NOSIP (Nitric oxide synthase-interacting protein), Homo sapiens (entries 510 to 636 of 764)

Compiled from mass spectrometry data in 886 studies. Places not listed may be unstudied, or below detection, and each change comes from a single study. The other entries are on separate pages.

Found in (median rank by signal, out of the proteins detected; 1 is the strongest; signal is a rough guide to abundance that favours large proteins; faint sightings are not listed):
  renal proximal tubular epithelial cells (Homo sapiens with BK polyomavirus) [rank 4400 of 7500 (1 study)]
  pancreatic islets [rank 4300 of 6900 (1 study)]
  iPSC-derived dopaminergic neurons [rank 4800 of 8800 (1 study)]
  vertebra bone marrow [rank 3800 of 5400 (1 study)]
  head and neck squamous cell carcinoma tumor [rank 4900 of 9200 (1 study)]
  iPSC-derived astrocytes [rank 4300 of 6900 (3 studies, 4200 to 4500)]
  cultured breast cell line [rank 4300 of 6900 (1 study)]
  mesangial cells [rank 4300 of 6800 (1 study)]
  renal proximal tubular epithelial cells [rank 4600 of 7500 (1 study)]
  prostate cancer organoids [rank 4500 of 7100 (1 study)]
  microglia [rank 4500 of 7200 (1 study)]
  enteroids [rank 4300 of 6300 (1 study)]
  choroid plexus organoids [rank 4300 of 6300 (1 study)]
  kidney [rank 4400 of 6400 (1 study)]
  retinal pigment epithelium [rank 4700 of 7100 (1 study)]
  valve interstitial cells [rank 5000 of 7600 (1 study)]
  kidney tubular epithelial cells [rank 5600 of 9200 (1 study)]

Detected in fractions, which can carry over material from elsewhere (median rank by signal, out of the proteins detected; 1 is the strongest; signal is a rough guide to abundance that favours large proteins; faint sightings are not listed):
  HEK293F cells, nucleus [rank 760 of 5100 (1 study)]
  K562 cells, NP-40-soluble fraction [rank 1100 of 5400 (1 study)]
  pancreatic cancer cell lines, cell surface [rank 920 of 3600 (1 study)]
  IMR-90 cells, insoluble fraction [rank 1300 of 7300 (1 study)]
  fibroblasts, nucleus [rank 1300 of 6600 (1 study)]
  HCT116 cells, nucleus [rank 950 of 3500 (1 study)]
  U2OS cells, nucleus [rank 910 of 3100 (1 study)]
  fibroblasts, nucleus (Homo sapiens with Murine respirovirus) [rank 1400 of 6600 (1 study)]
  naive pluripotent stem cells, chromatin [rank 1600 of 5600 (1 study)]

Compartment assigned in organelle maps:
  nucleus [U2OS cells, NCI-H1568 cells, NCI-H1975 cells, NCI-H2009 cells, Flp-In 293 cells, THP-1 cells, CFBE41o- cells]

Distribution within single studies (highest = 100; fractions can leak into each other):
  haematopoietic and lymphoid cancer cell lines 100, bone cancer cell lines 87, thyroid cancer cells 78, autonomic ganglia cancer cell lines 71, down to central nervous system cancer cell lines 39
  induced pluripotent stem cells 100, embryoid bodies 94, foreskin fibroblasts 57
  Caki-2 cells 100, ECRF24 cells 48, ACHN cells 36, A-498 cells 32, down to Caki-1 cells 26
  UT-7 cells 100, U-937 cells 82, KG-1a cells 81, RS4;11 cells 75, down to SKM-1 cells 35
  G-361 cells 100, A375 cells 82, RPMI-7951 cells 77, SK-MEL-1 cells 66, down to SH-4 cells 46
  HPB-ALL cells 100, Jurkat cells 80, 380 cells 75, ALL-SIL cells 63, down to NALL-1 cells 10
  380 cells 100, HPB-ALL cells 82, BE-13 cells 77, Jurkat cells 68, down to NALL-1 cells 21
  TT cells 100, SU.86.86 cells 68, COR-L24 cells 66, KYSE-270 cells 43
  HCT116 cells 100, HEK293T cells 58, U2OS cells 56, RPE1 cells 41
  HuH-1 cells 100, Hep3B cells 93, HLE cells 76, PH5CH hepatocytes 75, down to PLC/PRF/5 cells 39
  A431 cells 100, BLM cells 75, SK-MEL-147 cells 75, LPS141 cells 72, down to MCF7 cells 33
  MIA PaCa-2 cells 100, HPAC cells 93, SW1990 cells 72, Panc 10.05 cells 64, down to PANC-1 cells 51
  HuH-1 cells 100, Hep3B cells 93, PH5CH-LTm cells 80, HLE cells 75, down to PLC/PRF/5 cells 39
  JHOC-5 cells 100, IGROV1 cells 60, CaOV3 cells 53, ES-2 cells 52, down to KURAMOCHI cells 18

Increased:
  NS1 G184R vs NS1 G184 virus (dsRNA-binding mutant, F103/M106 background) [human A549 cells]: 1.9-fold (n=6)
  SARS-CoV-2 infection vs mock [primary human brain astrocytes cultured from healthy cortical tissue]: 1.4-fold (n=3)
  HIV-1 and SARS-CoV-2 co-infection vs mock [primary human brain astrocytes cultured from healthy cortical tissue]: 1.5-fold (n=3)
  EBV infection (2 days) vs uninfected [primary B cells isolated from human peripheral blood and cultured]: 1.3-fold (n=3)
  SARS-CoV-2 infection (24 h) vs mock [human Calu-3 cells]: 1.4-fold (n=3)
  toxic epidermal necrolysis vs healthy skin [pan-cytokeratin-positive keratinocytes laser-microdissected from FFPE skin biopsies of people]: 1.5-fold (n=5)
  heat shock vs control [crude chromatin fraction of human HEK293 cells]: 5.9-fold (n=3)
  heat shock followed by recovery vs control [crude chromatin fraction of human HEK293 cells]: 4.1-fold (n=3)
  AAV5 triple transfection (72 h) vs mock transfection [human FreeStyle 293-F (HEK293) suspension cells]: 1.6-fold (n=3)
  hypoxia (1% O2, 1 week) vs normoxia (21% O2) [human HEK293 wild-type cells]: 2.6-fold (n=3)
  chronic heat stress 39 °C for 1 day vs 37 °C, wild type [human HEK293T cells]: 1.5-fold (n=3)
  MG132 vs DMSO in complete medium [human HEK293T cells]: 1.6-fold (n=4)
  MLN4924 vs DMSO in complete medium [human HEK293T cells]: 2.1-fold (n=4)
  MLN4924 vs DMSO in cysteine-free medium [human HEK293T cells]: 1.7-fold (n=4)
  25 µM mitragynine (24 h) vs DMSO vehicle [human HT-29 colorectal adenocarcinoma cells]: 1.7-fold (n=5)
  50 µM mitragynine (24 h) vs DMSO vehicle [human HT-29 colorectal adenocarcinoma cells]: 1.8-fold (n=5)
  iPSC 201B7 vs parental dermal fibroblasts [human induced pluripotent stem cells 201B7 vs human dermal fibroblasts HDF1388 in culture]: 5.1-fold (n=3)
  JC polyomavirus infection (day 21) vs mock infection [small extracellular vesicles from the supernatant of human iPSC-derived astrocytes]: quantified only in JCPyV D21 (n=4)
  apical-out suspension culture vs Matrigel culture, both in differentiation medium for 6 days [human jejunal enteroids derived from adult stem cells]: 3.9-fold (n=4)
  chronic BRAF-inhibitor resistant vs parental, both DMSO-treated [human K029A melanoma cells]: 1.5-fold (n=3)
  hepatocellular carcinoma tumor vs adjacent non-tumor tissue [liver tissue from patients with hepatocellular carcinoma]: 2.5-fold (n=124)
  lymphocyte-rich hepatocellular carcinoma vs adjacent normal tissue [formalin-fixed paraffin-embedded liver tissue from patients with hepatocellular carcinoma]: 2.1-fold (n=13)
  5 uM brequinar (7 days) vs DMSO [human PaTu-8902 pancreatic cancer cells]: 1.5-fold (n=3)
  signet ring carcinoma cells vs non-cancerous epithelial cells [laser-microdissected cells from formalin-fixed prostate tissue of a patient with signet ring cell carcinoma]: 1.8-fold (n=3)
  12 h after enzymatic dissociation vs undissociated monolayer [human induced pluripotent stem cell-derived retinal pigment epithelium monolayers]: 1.6-fold (n=3)
  48 h after enzymatic dissociation vs undissociated monolayer [human induced pluripotent stem cell-derived retinal pigment epithelium monolayers]: 1.7-fold (n=3)
  olaparib vs DMSO, both ARH3 knockout with 90 min H2O2 [chromatin fraction of human U2OS ARH3 knockout cells]: 1.5-fold (n=4)
  oscillatory shear stress vs static [human umbilical vein endothelial cells (HUVEC) cultured under flow or static conditions]: 1.6-fold (n=4)
  TBXT-inhibiting DARPin D4 vs control DARPin E3_5, both with non-targeting sgRNA [human UM-Chor1 chordoma cells expressing Cas9]: 1.9-fold (n=3)
  TBXT-inhibiting DARPin D4 vs control DARPin E3_5, both with IGFBP3 knockout [human UM-Chor1 chordoma cells expressing Cas9]: 1.6-fold (n=3)

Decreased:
  6 Gy irradiation (48 h) vs untreated, in PBRM1 knockout cells [human 1BR3-hTERT immortalized fibroblasts]: 1.9-fold (n=2)
  22Rv1 prostate cancer cells vs benign RWPE-1 cells, both in MEM [human 22Rv1 prostate cancer cells vs human RWPE-1 benign prostate epithelial cells]: 1.6-fold (n=3)
  PR8 virus with NS1 F103/M106 infection vs mock [human A549 cells]: 1.7-fold (n=6)
  osteogenic induction for 14 days vs growth medium (day 0), mock control cells [human ASC/TERT1 adipose-derived mesenchymal stem cells carrying an empty vector]: 1.8-fold (n=3)
  osteogenic induction for 14 days vs growth medium (day 0), control shRNA cells [human ASC/TERT1 adipose-derived mesenchymal stem cells carrying a control shRNA vector]: 2-fold (n=3)
  24 h after induction vs uninduced, both DMSO vehicle [chromatin fraction of human BLaER1 cells]: 1.6-fold (n=3)
  day 25 vs day 0 of differentiation [human cerebral organoids derived from stem cells]: 1.4-fold (n=4)
  day 43 vs day 0 of differentiation [human cerebral organoids derived from stem cells]: 1.3-fold (n=4)
  day 70 vs day 0 of differentiation [human cerebral organoids derived from stem cells]: 1.6-fold (n=4)
  day 120 vs day 0 of differentiation [human cerebral organoids derived from stem cells]: 1.7-fold (n=4)
  96 h after BCR stimulation vs before stimulation [primary chronic lymphocytic leukemia B cells from peripheral blood of patients, cultured ex vivo]: 1.6-fold (n=6)
  differentiated cells vs stem cells [differentiated epithelial cells of human colon organoids grown in vitro vs stem cells of human colon organoids grown in vitro]: 1.6-fold (n=3)
  cortical organoids (IDMA medium) vs undifferentiated iPSCs [10-week cortical organoids differentiated from human induced pluripotent stem cells vs human induced pluripotent stem cells (UCLiOO017-A-1 line)]: 3.1-fold (n=3)
  cortical organoids (BrainPhys medium) vs undifferentiated iPSCs [10-week cortical organoids differentiated from human induced pluripotent stem cells vs human induced pluripotent stem cells (UCLiOO017-A-1 line)]: 9.8-fold (n=3)
  Plasmax vs DMEM culture medium [human CRL-1620 brain cancer cells]: quantified only in DMEM (n=3)
  Plasmax vs EMEM culture medium [human CRL-1620 brain cancer cells]: quantified only in EMEM (n=3)
  STM METTL3 inhibitor vs DMSO [cultured human cells]: 1.3-fold (n=4)
  rosiglitazone vs solvent control [adipocytes differentiated in culture from stromal vascular fraction cells of human subcutaneous adipose tissue]: 1.7-fold (n=7)
  40 µM berberine vs DMSO control [human DLD-1 colon cancer cells]: 2.1-fold (n=3, technical repeats)
  embryoid body differentiation vs undifferentiated stem cells [embryoid bodies differentiated from human H9 embryonic stem cells vs human H9 embryonic stem cells]: 1.5-fold (n=3)
  embryoid body differentiation vs undifferentiated stem cells [embryoid bodies differentiated from human HS980 embryonic stem cells vs human HS980 embryonic stem cells]: 1.4-fold (n=3)
  ADAM12S overexpression vs ZsGreen control [human H1688 small cell lung cancer cells stably expressing ZsGreen]: 1.7-fold (n=3)
  gefitinib-resistant HCC827/GR vs parental HCC827 [human HCC827 lung adenocarcinoma cells]: 1.7-fold (n=3)
  MRPS27 knockout vs wild type [human HEK293 cells]: 2.9-fold (n=4)
  MRPS31 knockout vs wild type [human HEK293 cells]: 2.8-fold (n=4)
  BI03058451 (1 µM, 24 h) vs DMSO [human HEK293 cells]: 1.6-fold (n=3)
  cycloheximide (100 µg/ml, 24 h) vs DMSO [human HEK293 cells]: 1.6-fold (n=3)
  CC-885 (1 µM, 24 h) vs DMSO [human HEK293 cells]: 1.7-fold (n=3)
  FBXO31 D334N vs wild-type FBXO31, both induced with Shield-1 for 12 h [FBXO31-knockout human HEK293T cells carrying Shield-1-inducible DD-FLAG-FBXO31]: 1.6-fold (n=3)
  14 days on 3D PDMS scaffolds vs day 0 [CD34-positive hematopoietic stem cells from mobilized peripheral blood of healthy donors, expanded in vitro]: 1.9-fold (n=4)
  MVA infection (8 h) vs mock-infected [human HFFF-TERT telomerase-immortalised foreskin fibroblasts]: 1.3-fold (n=2)
  MVA infection (12 h) vs mock-infected [human HFFF-TERT telomerase-immortalised foreskin fibroblasts]: 1.4-fold (n=2)
  MVA infection (18 h) vs mock-infected [human HFFF-TERT telomerase-immortalised foreskin fibroblasts]: 1.5-fold (n=2)
  narciclasine (24 h) vs DMSO [human HMC3 microglial cells]: 1.7-fold (n=3)
  Torin2 (24 h) vs DMSO [human HMC3 microglial cells]: 1.6-fold (n=3)
  ionizing radiation-induced senescence vs proliferating cells [human hTERT RPE-1 retinal pigment epithelial cells]: 1.8-fold (n=4)
  Zika virus infection vs mock, in empty-vector control cells [human Huh7.5 hepatoma cells transduced with lentivirus]: 5-fold (n=4)
  Inflachromene (5 days) vs untreated [proliferative early-passage human IMR90 lung fibroblasts]: 1.6-fold (n=3)
  serum starvation (0.01% FBS, 1 day) vs complete medium [proliferative early-passage human IMR90 lung fibroblasts]: 1.6-fold (n=3)
  induced hepatocytes vs iPSCs, both control [induced hepatocytes differentiated from human iPSCs in culture vs human induced pluripotent stem cells]: 2.8-fold (n=5)
  Ngn2-induced neurons (18 days) vs hiPSCs [human hiPSC-derived Ngn2-induced neurons vs human hiPSCs]: 2.3-fold (n=2)
  day 2 vs day 0 of neuronal differentiation [H9 human embryonic stem cells differentiating into induced neurons by NGN2 induction]: 1.4-fold (n=2)
  day 4 vs day 0 of neuronal differentiation [H9 human embryonic stem cells differentiating into induced neurons by NGN2 induction]: 1.9-fold (n=2)
  day 6 vs day 0 of neuronal differentiation [H9 human embryonic stem cells differentiating into induced neurons by NGN2 induction]: 1.7-fold (n=2)
  day 8 vs day 0 of neuronal differentiation [H9 human embryonic stem cells differentiating into induced neurons by NGN2 induction]: 1.4-fold (n=2); this study has 3 more such comparisons
  9 days of differentiation vs undifferentiated iPSCs [human iPSC-derived NGN2-induced glial-free excitatory neurons (igNeurons) differentiated from iPSCs]: 2.7-fold (n=3)
  day 40 neurons vs undifferentiated iPSCs [human iPSC-derived NGN2-induced glial-free excitatory neurons (igNeurons) differentiated from iPSCs]: 11-fold (n=3)
  day 60 vs day 5 of maturation, wild type [human iPSC-derived cardiomyocytes]: 5.2-fold (n=3)
  day 60 vs day 5 of maturation, cTnC D65A mutant [human iPSC-derived cardiomyocytes]: 13-fold (n=3)
  day 17 of differentiation vs day 0 [human induced pluripotent stem cells differentiated into keratinocytes in culture]: 2.5-fold (n=5)
  day 14 of neuronal differentiation vs undifferentiated iPSCs [human KOLF2.1J iPSCs differentiated into neurons in culture]: 1.9-fold (n=5)
  day 21 of neuronal differentiation vs undifferentiated iPSCs [human KOLF2.1J iPSCs differentiated into neurons in culture]: 2.5-fold (n=5)
  day 28 of neuronal differentiation vs undifferentiated iPSCs [human KOLF2.1J iPSCs differentiated into neurons in culture]: 2.5-fold (n=5)
  HSV-1 (MOI 0.1, 5 days) vs mock infection [human iPSC-derived (KOLF2.1J) neurons differentiated for 21 days]: 1.7-fold (n=3)
  HSV-1 (MOI 1, 5 days) vs mock infection [human iPSC-derived (KOLF2.1J) neurons differentiated for 21 days]: 1.6-fold (n=3)
  day 9 of differentiation vs day 0 iPSCs [human Ff-I01 iPSCs differentiated into hepatocyte-like cells in 2D culture]: 1.8-fold (n=3)